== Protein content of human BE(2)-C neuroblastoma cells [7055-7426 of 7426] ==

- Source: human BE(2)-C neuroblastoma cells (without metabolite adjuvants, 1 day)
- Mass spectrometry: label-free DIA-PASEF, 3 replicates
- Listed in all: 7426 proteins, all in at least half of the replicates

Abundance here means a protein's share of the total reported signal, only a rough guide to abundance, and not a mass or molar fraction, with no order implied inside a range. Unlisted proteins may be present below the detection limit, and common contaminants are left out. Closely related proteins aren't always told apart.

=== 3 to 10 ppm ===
ABCD4 (Lysosomal cobalamin transporter ABCD4); ACTMAP (Actin maturation protease); ADGRA3 (Adhesion G protein-coupled receptor A3); ANKRD13D (Ankyrin repeat domain-containing protein 13D); ARID5B (AT-rich interactive domain-containing protein 5B); ARMCX5 (Armadillo repeat-containing X-linked protein 5); ATP6V1G2 (V-type proton ATPase subunit G 2); BAHD1 (Bromo adjacent homology domain-containing 1 protein); BBS7 (BBSome complex member BBS7); BCORL1 (BCL-6 corepressor-like protein 1); BRCA2 (Breast cancer type 2 susceptibility protein); BRSK2 (Serine/threonine-protein kinase BRSK2); BTD (Biotinidase); C18orf21 (UPF0711 protein C18orf21); C1orf52 (UPF0690 protein C1orf52); C3orf33 (Protein C3orf33); CDK10 (Cyclin-dependent kinase 10); CEP120 (Centrosomal protein of 120 kDa); CEP152 (Centrosomal protein of 152 kDa); CEP63 (Centrosomal protein of 63 kDa); CNNM4 (Metal transporter CNNM4); CPTP (Ceramide-1-phosphate transfer protein); CTSH (Pro-cathepsin H); CUEDC1 (CUE domain-containing protein 1); DCAF12 (DDB1- and CUL4-associated factor 12).
DEPDC5 (GATOR1 complex protein DEPDC5); DFFB (DNA fragmentation factor subunit beta); DGAT1 (Diacylglycerol O-acyltransferase 1); DMD (Dystrophin); DOT1L (Histone-lysine N-methyltransferase, H3 lysine-79 specific); DUSP11 (RNA/RNP complex-1-interacting phosphatase); ELMO1 (Engulfment and cell motility protein 1); EPHB4 (Ephrin type-B receptor 4); FBH1 (F-box DNA helicase 1); FCGRT (IgG receptor FcRn large subunit p51); FCHO2 (F-BAR domain only protein 2); FPGT (Fucose-1-phosphate guanylyltransferase); GID8 (Glucose-induced degradation protein 8 homolog); GMIP (GEM-interacting protein); GRIK2 (Glutamate receptor ionotropic, kainate 2); HELZ2 (3'-5' exoribonuclease HELZ2); INPP5B (Type II inositol 1,4,5-trisphosphate 5-phosphatase); IQCB1 (IQ calmodulin-binding motif-containing protein 1); JRKL (Jerky protein homolog-like); KIF13A (Kinesin-like protein KIF13A); KLHL12 (Kelch-like protein 12); KLHL20 (Kelch-like protein 20); LARP6 (La-related protein 6); LGALS7 (Galectin-7); LIMK1 (LIM domain kinase 1).
LIN37 (Protein lin-37 homolog); LINGO1 (Leucine-rich repeat and immunoglobulin-like domain-containing nogo receptor-interacting protein 1); MCF2L (Guanine nucleotide exchange factor DBS); MYT1 (Myelin transcription factor 1); NDST3 (Bifunctional heparan sulfate N-deacetylase/N-sulfotransferase 3); NFKBIA (NF-kappa-B inhibitor alpha); NIBAN1 (Protein Niban 1); OXR1 (Oxidation resistance protein 1); PAAT (ATPase PAAT); PAQR4 (Progestin and adipoQ receptor family member 4); PLEKHG4 (Puratrophin-1); PLPPR4 (Phospholipid phosphatase-related protein type 4); PNPLA2 (Patatin-like phospholipase domain-containing protein 2); PPFIBP2 (Liprin-beta-2); PPM1D (Protein phosphatase 1D); PRELID3B (PRELI domain containing protein 3B); PRKAG2 (5'-AMP-activated protein kinase subunit gamma-2); PROCR (Endothelial protein C receptor); PSMB8 (Proteasome subunit beta type-8); PTGR1 (Prostaglandin reductase 1); Q9BZD3; RAVER2 (Ribonucleoprotein PTB-binding 2); RBCK1 (RanBP-type and C3HC4-type zinc finger-containing protein 1); RIPK2 (Receptor-interacting serine/threonine-protein kinase 2); RNF146 (E3 ubiquitin-protein ligase RNF146).
RNF149 (E3 ubiquitin-protein ligase RNF149); RPAP2 (Putative RNA polymerase II subunit B1 CTD phosphatase RPAP2); SERAC1 (Protein SERAC1); SESTD1 (SEC14 domain and spectrin repeat-containing protein 1); SEZ6L (Seizure 6-like protein); SH3KBP1 (SH3 domain-containing kinase-binding protein 1); SHB (SH2 domain-containing adapter protein B); SMPD3 (Sphingomyelin phosphodiesterase 3); SNAPC4 (snRNA-activating protein complex subunit 4); SPINDOC (Spindlin interactor and repressor of chromatin-binding protein); SRCIN1 (SRC kinase signaling inhibitor 1); SRGAP2C (SLIT-ROBO Rho GTPase-activating protein 2C); STAT2 (Signal transducer and activator of transcription 2); STBD1 (Starch-binding domain-containing protein 1); STK17B (Serine/threonine-protein kinase 17B); SUFU (Suppressor of fused homolog); TAF10 (Transcription initiation factor TFIID subunit 10); TIGD1 (Tigger transposable element-derived protein 1); TROAP (Tastin); TSEN15 (tRNA-splicing endonuclease subunit Sen15); UEVLD (Ubiquitin-conjugating enzyme E2 variant 3); USP12 (Ubiquitin carboxyl-terminal hydrolase 12); USP38 (Ubiquitin carboxyl-terminal hydrolase 38); VGLL4 (Transcription cofactor vestigial-like protein 4); WASF2 (Actin-binding protein WASF2).
WRAP73 (WD repeat-containing protein WRAP73); YY1AP1 (YY1-associated protein 1); ZBTB40 (Zinc finger and BTB domain-containing protein 40); ZCCHC4 (rRNA N(6)-adenosine-methyltransferase ZCCHC4); ZCCHC7 (Zinc finger CCHC domain-containing protein 7); ZNF184 (Zinc finger protein 184); ZNF195 (Zinc finger protein 195); ZNF335 (Zinc finger protein 335); ZNF423 (Zinc finger protein 423); ZNF511 (Zinc finger protein 511).

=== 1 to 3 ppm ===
AASS (Alpha-aminoadipic semialdehyde synthase, mitochondrial); ABHD18 (Protein ABHD18); ADAP1 (Arf-GAP with dual PH domain-containing protein 1); ADCY3 (Adenylate cyclase type 3); AKTIP (AKT-interacting protein); ALK (ALK tyrosine kinase receptor); ALKBH3 (Alpha-ketoglutarate-dependent dioxygenase alkB homolog 3); ALMS1 (Centrosome-associated protein ALMS1); ANKRD27 (Ankyrin repeat domain-containing protein 27); AP5M1 (AP-5 complex subunit mu-1); ARHGAP19 (Rho GTPase-activating protein 19); ARHGAP4 (Rho GTPase-activating protein 4); ARHGEF10L (Rho guanine nucleotide exchange factor 10-like protein); ARRDC1 (Arrestin domain-containing protein 1); ASNSD1 (Asparagine synthetase domain-containing protein 1); B3GNTL1 (Queuosine-tRNA galactosyltransferase); BBS2 (BBSome complex member BBS2); BCL10 (B-cell lymphoma/leukemia 10); BCL2L11 (Bcl-2-like protein 11); BCL2L12 (Bcl-2-like protein 12); BICC1 (Protein bicaudal C homolog 1).
BICRAL (BRD4-interacting chromatin-remodeling complex-associated protein-like); BMPR2 (Bone morphogenetic protein receptor type-2); BORCS7 (BLOC-1-related complex subunit 7); BRSK1 (Serine/threonine-protein kinase BRSK1); C7orf25 (UPF0415 protein C7orf25); CADM4 (Cell adhesion molecule 4); CASP9 (Caspase-9); CASTOR2 (Cytosolic arginine sensor for mTORC1 subunit 2); CCDC102A (Coiled-coil domain-containing protein 102A); CCDC14 (Coiled-coil domain-containing protein 14); CCDC82 (Coiled-coil domain-containing protein 82); CDCA3 (Cell division cycle-associated protein 3); CDKN1B (Cyclin-dependent kinase inhibitor 1B); CENPL (Centromere protein L); CFAP418 (Cilia- and flagella-associated protein 418); CHST11 (Carbohydrate sulfotransferase 11); CMTR2 (Cap-specific mRNA (nucleoside-2'-O-)-methyltransferase 2); CRY2 (Cryptochrome-2); CRYL1 (Lambda-crystallin homolog); CSNK1G1 (Casein kinase I isoform gamma-1); CTBS (Di-N-acetylchitobiase).
CTSV (Cathepsin L2); DAAM1 (Disheveled-associated activator of morphogenesis 1); DCHS1 (Protocadherin-16); DCUN1D4 (DCN1-like protein 4); DDX60 (Probable ATP-dependent RNA helicase DDX60); DENND1A (DENN domain-containing protein 1A); DENND5B (DENN domain-containing protein 5B); DET1 (DET1 homolog); DGKD (Diacylglycerol kinase delta); DGKI (Diacylglycerol kinase iota); DGKZ (Diacylglycerol kinase zeta); DIP2C (Disco-interacting protein 2 homolog C); DNAJB4 (DnaJ homolog subfamily B member 4); DNAJB9 (DnaJ homolog subfamily B member 9); DNMBP (Dynamin-binding protein); DTD2 (D-aminoacyl-tRNA deacylase 2); DTWD1 (tRNA-uridine aminocarboxypropyltransferase 1); EEPD1 (Endonuclease/exonuclease/phosphatase family domain-containing protein 1); ENG (Endoglin); ENTPD5 (Nucleoside diphosphate phosphatase ENTPD5); EPS8 (Epidermal growth factor receptor kinase substrate 8).
FAM124A (Protein FAM124A); FAM135A (Protein FAM135A); FAM193B (Protein FAM193B); FAM200C (Protein FAM200C); FAM210B (Protein FAM210B, mitochondrial); FBXO44 (F-box only protein 44); FHIP1B (FHF complex subunit HOOK-interacting protein 1B); FOSL2 (Fos-related antigen 2); FOXC1 (Forkhead box protein C1); FOXP4 (Forkhead box protein P4); FYCO1 (FYVE and coiled-coil domain-containing protein 1); GARRE1 (Granule associated Rac and RHOG effector protein 1); GBP1 (Guanylate-binding protein 1); GFPT2 (Glutamine--fructose-6-phosphate aminotransferase [isomerizing] 2); GPSM2 (G-protein-signaling modulator 2); GREB1 (Protein GREB1); GSTT1 (Glutathione S-transferase theta-1); H1-1 (Histone H1.1); HEXD (Hexosaminidase D); HMOX1 (Heme oxygenase 1); ILRUN (Protein ILRUN).
ING2 (Inhibitor of growth protein 2); INIP (SOSS complex subunit C); ISG15 (Ubiquitin-like protein ISG15); ITGA2 (Integrin alpha-2); ITPKC (Inositol-trisphosphate 3-kinase C); JARID2 (Protein Jumonji); KANK1 (KN motif and ankyrin repeat domain-containing protein 1); KCTD18 (BTB/POZ domain-containing protein KCTD18); KCTD2 (BTB/POZ domain-containing protein KCTD2); KIF3C (Kinesin-like protein KIF3C); KLF12 (Krueppel-like factor 12); KLHDC8B (Kelch domain-containing protein 8B); KMT2E (Inactive histone-lysine N-methyltransferase 2E); KRCC1 (Lysine-rich coiled-coil protein 1); KRT18 (Keratin, type I cytoskeletal 18); LCOR (Ligand-dependent corepressor); LHPP (Phospholysine phosphohistidine inorganic pyrophosphate phosphatase); LMO3 (LIM domain only protein 3); LMO7 (LIM domain only protein 7); LRRC14 (Leucine-rich repeat-containing protein 14); LRRC42 (Leucine-rich repeat-containing protein 42).
MALT1 (Mucosa-associated lymphoid tissue lymphoma translocation protein 1); MAML1 (Mastermind-like protein 1); MAN2B2 (Epididymis-specific alpha-mannosidase); MAP2K5 (Dual specificity mitogen-activated protein kinase kinase 5); MAP3K3 (Mitogen-activated protein kinase kinase kinase 3); MAP7D2 (MAP7 domain-containing protein 2); MARK1 (Serine/threonine-protein kinase MARK1); MB21D2 (Nucleotidyltransferase MB21D2); MEA1 (Male-enhanced antigen 1); MED31 (Mediator of RNA polymerase II transcription subunit 31); MFAP2 (Microfibrillar-associated protein 2); MFHAS1 (Malignant fibrous histiocytoma-amplified sequence 1); MME (Neprilysin); MTFR2 (Mitochondrial fission regulator 2); MTMR10 (Myotubularin-related protein 10); MVP (Major vault protein); MYO9A (Unconventional myosin-IXa); NBEAL1 (Neurobeachin-like protein 1); NFE2L1 (Endoplasmic reticulum membrane sensor NFE2L1); NGFR (Tumor necrosis factor receptor superfamily member 16); NIN (Ninein).
NOTCH3 (Neurogenic locus notch homolog protein 3); NR2C1 (Nuclear receptor subfamily 2 group C member 1); NRBP2 (Nuclear receptor-binding protein 2); ODAD4 (Outer dynein arm-docking complex subunit 4); OFD1 (Centriole and centriolar satellite protein OFD1); OPTN (Optineurin); OTUD5 (OTU domain-containing protein 5); P2RX4 (P2X purinoceptor 4); PALM3 (Paralemmin-3); PARP14 (Protein mono-ADP-ribosyltransferase PARP14); PARP9 (Protein mono-ADP-ribosyltransferase PARP9); PDE3A (cGMP-inhibited 3',5'-cyclic phosphodiesterase 3A); PDE4B (3',5'-cyclic-AMP phosphodiesterase 4B); PEAK1 (Inactive tyrosine-protein kinase PEAK1); PHF20 (PHD finger protein 20); PHKA2 (Phosphorylase b kinase regulatory subunit alpha, liver isoform); PHYH (Phytanoyl-CoA dioxygenase, peroxisomal); PIGN (GPI ethanolamine phosphate transferase 1); PITPNM1 (Membrane-associated phosphatidylinositol transfer protein 1); PJA1 (E3 ubiquitin-protein ligase Praja-1); PJA2 (E3 ubiquitin-protein ligase Praja-2).
PKN3 (Serine/threonine-protein kinase N3); PLEKHA2 (Pleckstrin homology domain-containing family A member 2); PLEKHA8 (Pleckstrin homology domain-containing family A member 8); PLXNA4 (Plexin-A4); PLXND1 (Plexin-D1); PODXL (Podocalyxin); POLI (DNA polymerase iota); PPP1R13L (RelA-associated inhibitor); PPP1R15B (Protein phosphatase 1 regulatory subunit 15B); PPP1R37 (Protein phosphatase 1 regulatory subunit 37); PPP1R3D (Protein phosphatase 1 regulatory subunit 3D); PRPF40B (Pre-mRNA-processing factor 40 homolog B); PRR36 (Proline-rich protein 36); PSMC3IP (Homologous-pairing protein 2 homolog); PTPDC1 (Protein tyrosine phosphatase domain-containing protein 1); PTPRA (Receptor-type tyrosine-protein phosphatase alpha); R3HDM2 (R3H domain-containing protein 2); RAB3IL1 (Guanine nucleotide exchange factor for Rab-3A); RABL2B (Rab-like protein 2B); RAD51D (DNA repair protein RAD51 homolog 4); RAD54B (DNA repair and recombination protein RAD54B).
RAI14 (Ankycorbin); RASAL2 (Ras GTPase-activating protein nGAP); RBL1 (Retinoblastoma-like protein 1); REC8 (Meiotic recombination protein REC8 homolog); RFXANK (DNA-binding protein RFXANK); RGPD8 (RANBP2-like and GRIP domain-containing protein 8); RHOF (Rho-related GTP-binding protein RhoF); RHOU (Rho-related GTP-binding protein RhoU); RHPN2P1 (Putative rhophilin-2-like protein RHPN2P1); RNF216 (E3 ubiquitin-protein ligase RNF216); RPS6KA5 (Ribosomal protein S6 kinase alpha-5); RWDD2B (RWD domain-containing protein 2B); SALL2 (Sal-like protein 2); SAMD11 (Sterile alpha motif domain-containing protein 11); SCUBE1 (Signal peptide, CUB and EGF-like domain-containing protein 1); SETD9 (SET domain-containing protein 9); SGO1 (Shugoshin 1); SH3TC1 (SH3 domain and tetratricopeptide repeat-containing protein 1); SHARPIN (Sharpin); SIK2 (Serine/threonine-protein kinase SIK2); SLC19A2 (Thiamine transporter 1).
SLC29A2 (Equilibrative nucleoside transporter 2); SLC67A1 (Solute carrier family 67 member A1); SLX4IP (Protein SLX4IP); SMTN (Smoothelin); SMUG1 (Single-strand selective monofunctional uracil DNA glycosylase); SMURF2 (E3 ubiquitin-protein ligase SMURF2); SNAPC1 (snRNA-activating protein complex subunit 1); SNRK (SNF-related serine/threonine-protein kinase); SNX14 (Sorting nexin-14); SNX16 (Sorting nexin-16); SNX29 (Sorting nexin-29); SP1 (Transcription factor Sp1); SPAG1 (Sperm-associated antigen 1); STK33 (Serine/threonine-protein kinase 33); STYX (Serine/threonine/tyrosine-interacting protein); TAP1 (Antigen peptide transporter 1); TBCK (TBC domain-containing protein kinase-like protein); TDRD7 (Tudor domain-containing protein 7); TECPR1 (Tectonin beta-propeller repeat-containing protein 1); TEPSIN (AP-4 complex accessory subunit Tepsin); THBS4 (Thrombospondin-4).
TINF2 (TERF1-interacting nuclear factor 2); TMEM128 (Transmembrane protein 128); TMEM63A (Mechanosensitive cation channel TMEM63A); TMEM87B (Transmembrane protein 87B); TNC (Tenascin); TNFRSF10B (Tumor necrosis factor receptor superfamily member 10B); TNS3 (Tensin-3); TTC9 (Tetratricopeptide repeat protein 9A); TUBD1 (Tubulin delta chain); TXNL4B (Thioredoxin-like protein 4B); UACA (Uveal autoantigen with coiled-coil domains and ankyrin repeats); UBE2E2 (Ubiquitin-conjugating enzyme E2 E2); UNC13D (Protein unc-13 homolog D); UNC93B1 (Protein unc-93 homolog B1); USP25 (Ubiquitin carboxyl-terminal hydrolase 25); VANGL1 (Vang-like protein 1); VPS13D (Intermembrane lipid transfer protein VPS13D); ZC3H10 (Zinc finger CCCH domain-containing protein 10); ZER1 (Protein zer-1 homolog); ZFTA (Zinc finger translocation-associated protein); ZMAT3 (Zinc finger matrin-type protein 3).
ZNF250 (Zinc finger protein 250); ZNF317 (Zinc finger protein 317); ZNF385A (Zinc finger protein 385A); ZNF397 (Zinc finger protein 397); ZNF445 (Zinc finger protein 445); ZNF446 (Zinc finger protein 446); ZNF521 (Zinc finger protein 521); ZNF669 (Zinc finger protein 669); ZRANB3 (DNA annealing helicase and endonuclease ZRANB3); ZSWIM6 (Zinc finger SWIM domain-containing protein 6); ZZZ3 (ZZ-type zinc finger-containing protein 3).

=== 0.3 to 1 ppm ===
ACP6 (Lysophosphatidic acid phosphatase type 6); AP5B1 (AP-5 complex subunit beta-1); CC2D2A (Coiled-coil and C2 domain-containing protein 2A); CCDC138 (Coiled-coil domain-containing protein 138); DDX60L (Probable ATP-dependent RNA helicase DDX60-like); ERO1B (ERO1-like protein beta); FMN1 (Formin-1); HDAC9 (Histone deacetylase 9); MYO1E (Unconventional myosin-Ie); PNPLA4 (Patatin-like phospholipase domain-containing protein 4); RAB11FIP5 (Rab11 family-interacting protein 5); RASA4 (Ras GTPase-activating protein 4); SGIP1 (SH3-containing GRB2-like protein 3-interacting protein 1); SLC27A2 (Long-chain fatty acid transport protein 2); SMARCD3 (SWI/SNF-related matrix-associated actin-dependent regulator of chromatin subfamily D member 3); SOX11 (Transcription factor SOX-11); SSH1 (Protein phosphatase Slingshot homolog 1); ZNF239 (Zinc finger protein 239).

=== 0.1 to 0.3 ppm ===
CCNT2 (Cyclin-T2); CHST12 (Carbohydrate sulfotransferase 12).